# Cer 18:0;O2/22:1

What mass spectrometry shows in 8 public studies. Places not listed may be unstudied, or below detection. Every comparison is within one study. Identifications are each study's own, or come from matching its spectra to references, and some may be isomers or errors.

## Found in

- liver (Mus musculus): 3 studies
- liver tumor (Mus musculus): 2 studies
- blood plasma (Homo sapiens): 1 study
- U2OS cells (Homo sapiens): 1 study
- MCF-7 cells (Homo sapiens): 1 study
- T-47D cells (Homo sapiens): 1 study
- T3M4 cells (Homo sapiens): 1 study
- blood plasma (Mus musculus): 1 study

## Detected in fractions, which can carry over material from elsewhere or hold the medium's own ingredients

- SH-SY5Y cells, endolysosomes (Homo sapiens): 1 study

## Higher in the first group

- human MCF-7 breast cancer cells | giredestrant (1 nM, 7 days) vs DMSO | 1.5-fold (n=4)
- human MCF-7 breast cancer cells | giredestrant plus palbociclib (7 days) vs DMSO | 2.9-fold (n=4)

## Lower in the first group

- blood plasma of Ldlr-/- mice fed a high-fat diet | myriocin vs no myriocin, both on cis unsaturated fat high-fat diet | 2.3-fold (n=9)
- blood plasma of Ldlr-/- mice fed a high-fat diet | myriocin vs no myriocin, both on trans unsaturated fat high-fat diet | 2.5-fold (n=10)
- liver tumors of male Alb-Cre mice aged 18 months vs livers of male Alb-Cre mice aged 18 months | SART1 knockout liver tumors vs wild type liver, at 18 months | 1.9-fold (n=3)